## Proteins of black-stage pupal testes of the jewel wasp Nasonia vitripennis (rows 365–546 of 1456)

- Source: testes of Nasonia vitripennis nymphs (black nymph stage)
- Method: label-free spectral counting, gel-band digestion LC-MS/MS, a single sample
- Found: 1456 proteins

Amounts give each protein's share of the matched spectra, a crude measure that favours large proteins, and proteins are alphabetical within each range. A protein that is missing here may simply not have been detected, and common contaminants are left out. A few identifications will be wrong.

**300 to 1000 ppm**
- Peptidyl-prolyl cis-trans isomerase (100113537)
- Protein disulfide-isomerase A6 homolog (100113567)
- Thymosin beta (100113623)
- pseudouridine 5'-phosphatase (100113625)
- 40S ribosomal protein S19a (100113728)
- RNA helicase (100113749)
- 26S proteasome non-ATPase regulatory subunit 14 (100113844)
- Coatomer subunit beta (100114081)
- Prohibitin (100114121)
- CCHC-type domain-containing protein (100114151)
- 26S proteasome non-ATPase regulatory subunit 7 (100114199)
- Eukaryotic translation initiation factor 3 subunit L (100114220)
- Lysine--tRNA ligase (100114247)
- Glutathione peroxidase (100114603)
- Proteasome subunit alpha type (100114609)
- Thioredoxin-like protein 1 (100114636)
- 40S ribosomal protein S7 (100114772)
- 10 kDa heat shock protein, mitochondrial (100114790)
- Phenoloxidase-activating factor 2 (100114842)
- NAC-A/B domain-containing protein (100114855)
- ATP-dependent 6-phosphofructokinase (100115310)
- Menorin-like domain-containing protein (100115541)
- Beta-hexosaminidase (100115732)
- UBC core domain-containing protein (100115951)
- 40S ribosomal protein S25 (100116025)
- Bee-milk protein (100116091)
- Proteasome subunit beta (100116234)
- Peptidase A1 domain-containing protein (100116333)
- Lambda-crystallin (100116345)
- Proteasome subunit alpha type (100116414)
- Proteasome subunit beta (100116439)
- Tyrosinase copper-binding domain-containing protein (100116823)
- Plectin/eS10 N-terminal domain-containing protein (100117021)
- Oligomycin sensitivity conferral protein (100117146)
- Serine/threonine-protein phosphatase (100117237)
- Large ribosomal subunit protein P1 (100117550)
- 40S ribosomal protein S8 (100117715)
- Macro domain-containing protein (100117741)
- Protein kinase domain-containing protein (100117808)
- hydroxyacylglutathione hydrolase (100118152)
- Adenine phosphoribosyltransferase (100118164)
- Large ribosomal subunit protein uL14 (100118197)
- glutathione transferase (100118227)
- 40S ribosomal protein S14 (100118332)
- Strictosidine synthase conserved region domain-containing protein (100118395)
- Translationally-controlled tumor protein homolog (100118434)
- 1,4-alpha-glucan branching enzyme (100118463)
- Methionine--tRNA ligase, cytoplasmic (100118578)
- UDP-N-acetylglucosamine diphosphorylase (100118725)
- L-lactate dehydrogenase (100118743)
- Ubiquitin carboxyl-terminal hydrolase (100118820)
- chymotrypsin (100118930)
- RNA helicase (100119050)
- Succinate dehydrogenase [ubiquinone] flavoprotein subunit, mitochondrial (100119074)
- Calpain-A (100119123)
- Isoleucine--tRNA ligase, cytoplasmic (100119155)
- RRM domain-containing protein (100119193)
- GMP reductase (100119268)
- 6-phosphogluconolactonase (100119366)
- Uncharacterized protein (100119862)
- Large ribosomal subunit protein uL16 (100120189)
- 6-phosphogluconate dehydrogenase, decarboxylating (100120510)
- Dihydrolipoyllysine-residue succinyltransferase component of 2-oxoglutarate dehydrogenase complex, mitochondrial (100120735)
- Uncharacterized protein (100120779)
- Proteasome subunit beta type-1 (100121041)
- Purine nucleoside phosphorylase (100121298)
- Proteasome subunit beta (100121398)
- COP9 signalosome complex subunit 3 (100121410)
- histidine--tRNA ligase (100121501)
- Glutamate--cysteine ligase (100121797)
- H15 domain-containing protein (100121809)
- Disintegrin domain-containing protein (100121860)
- Phosphomannomutase (100121864)
- Lamin Dm0 (100122279)
- Aspartate--tRNA ligase, cytoplasmic (100122479)
- Histone H2B (100122693)
- Chitin-binding type-2 domain-containing protein (100122740)
- Exportin-2 (100123062)
- EndoU domain-containing protein (100123127)
- Glycine--tRNA ligase (100123216)
- 60S ribosomal protein L11 (100123320)
- Receptor expression-enhancing protein (100123339)
- Isovaleryl-CoA dehydrogenase, mitochondrial (100123480)
- Transgelin (100123559)
- Methenyltetrahydrofolate synthase domain-containing protein (100123721)
- Uncharacterized protein (100123820)
- 26S proteasome non-ATPase regulatory subunit 10 (100123841)
- Uncharacterized protein (100123908)
- protein-synthesizing GTPase (100123987)
- Calnexin (100124226)
- ATP-binding cassette sub-family E member 1 (100124231)
- peptidylprolyl isomerase (100679156)
- Uncharacterized protein (103315534)
- Uncharacterized protein (103316540)
- Lipocalin/cytosolic fatty-acid binding domain-containing protein (A0A7M6UFL2)
- Glutathione-dependent dehydroascorbate reductase (A0A7M6UP48)
- Phenylalanine--tRNA ligase beta subunit (A0A7M6UUY0)
- Serine hydroxymethyltransferase (A0A7M6UVA2)
- 60S ribosomal protein L7a (A0A7M6UVP5)
- Peptidase M14 domain-containing protein (A0A7M7G0U2)
- peptidylprolyl isomerase (A0A7M7G1D2)
- trypsin (A0A7M7G1T3)
- Uncharacterized protein (A0A7M7G4U8)
- Eukaryotic translation initiation factor 3 subunit E (A0A7M7G5Q9)
- AAA+ ATPase domain-containing protein (A0A7M7G7F1)
- Sterol carrier protein 2 (A0A7M7G887)
- UDP-glucose:glycoprotein glucosyltransferase (A0A7M7G925)
- Glucose-methanol-choline oxidoreductase N-terminal domain-containing protein (A0A7M7G9C6)
- Peptidase M14 domain-containing protein (A0A7M7G9H0)
- Coatomer subunit delta (A0A7M7G9J5)
- Laminin subunit gamma-1 (A0A7M7G9M7)
- Protein CIP2A (A0A7M7GB22)
- Band 7 domain-containing protein (A0A7M7GC21)
- Coiled-coil domain-containing protein 40 (A0A7M7GC86)
- Phosphate carrier protein, mitochondrial (A0A7M7GD93)
- Bacterial surface antigen (D15) domain-containing protein (A0A7M7GDP6)
- Phosphotransferase (A0A7M7GI16)
- Peptidyl-prolyl cis-trans isomerase (A0A7M7GIP1)
- Phosphatidate cytidylyltransferase, mitochondrial (A0A7M7H3M4)
- Lethal giant larvae homologue 2 domain-containing protein (A0A7M7H4I0)
- Talin-1 (A0A7M7H5R8)
- Band 7 domain-containing protein (A0A7M7H8W5)
- Plastin-2 (A0A7M7H9A6)
- Uncharacterized protein (A0A7M7HBD0)
- Cytochrome P450 (A0A7M7HBD9)
- Tropomyosin (A0A7M7HC38)
- Uncharacterized protein (A0A7M7HDN0)
- Peptidase S1 domain-containing protein (A0A7M7HGU3)
- Uncharacterized protein (A0A7M7HIQ2)
- Hepatocyte growth factor-regulated tyrosine kinase substrate (A0A7M7IKE6)
- Uncharacterized protein (A0A7M7IMA8)
- Uncharacterized protein (A0A7M7IPT6)
- J domain-containing protein (A0A7M7IRE2)
- Probable arginine--tRNA ligase, cytoplasmic (A0A7M7IXC8)
- Succinate--CoA ligase (A0A7M7J8D2)
- Fumarylacetoacetase-like C-terminal domain-containing protein (A0A7M7LK11)
- Succinyl-CoA:3-ketoacid-coenzyme A transferase (A0A7M7LMG6)
- Obg-like ATPase 1 (A0A7M7LS78)
- Leucine-rich PPR motif-containing protein, mitochondrial (A0A7M7LV84)
- Hyaluronan/mRNA-binding protein domain-containing protein (A0A7M7LVC7)
- DAD domain-containing protein (A0A7M7M662)
- Uncharacterized protein (A0A7M7PW38)
- Actin-interacting protein 1 (A0A7M7PXV1)
- Coatomer subunit gamma (A0A7M7PXV6)
- Dynein regulatory complex protein 1 (A0A7M7PZB5)
- Dynamin (A0A7M7Q160)
- Kelch-like protein diablo (A0A7M7Q1C6)
- Translin (A0A7M7Q1V5)
- Uncharacterized protein (A0A7M7Q3P4)
- Kinesin-like protein (A0A7M7Q4M2)
- Prohibitin (A0A7M7Q4T2)
- Proteasome subunit alpha type (A0A7M7Q711)
- AP-2 complex subunit alpha (A0A7M7Q9L9)
- Troponin T (A0A7M7QA75)
- Ubiquitin carboxyl-terminal hydrolase 47 (A0A7M7QBM2)
- BRO1 domain-containing protein (A0A7M7QBR5)
- RNA helicase (A0A7M7QBS9)
- Reticulon-like protein (A0A7M7QDN0)
- Cathepsin L (A0A7M7QEV7)
- Large ribosomal subunit protein eL14 (A0A7M7QFP8)
- C2HC/C3H-type domain-containing protein (A0A7M7QH30)
- Tyrosine--tRNA ligase (A0A7M7QIR2)
- Rho GDP-dissociation inhibitor 3 (A0A7M7QLM3)
- Transferrin (A0A7M7QMN1)
- Aminopeptidase (A0A7M7QN15)
- Serine protease K12H4.7 (A0A7M7QNF4)
- DJ-1/PfpI domain-containing protein (A0A7M7QSU8)
- Dystroglycan 1 (A0A7M7QWC8)
- Proteasome subunit alpha type (A0A7M7QWT6)
- 3-hydroxyisobutyrate dehydrogenase (A0A7M7R0Z2)
- V-type proton ATPase subunit C (A0A7M7R131)
- cAMP-dependent protein kinase type II regulatory subunit (A0A7M7R1D0)
- Coatomer subunit beta' (A0A7M7T664)
- PABS domain-containing protein (A0A7M7T745)
- Thioredoxin (A0A7M7T7S9)
- Nidogen (A0A7M7T892)
- Poly [ADP-ribose] polymerase (A0A7M7T8N1)
- RNA helicase (A0A7M7TC70)
- AP complex subunit beta (A0A7M7TCY2)
- Uncharacterized protein (A0A7M7TDL7)
- Cytochrome c oxidase subunit 2 (cox2)
- Eukaryotic translation initiation factor 3 subunit D (K7IM66)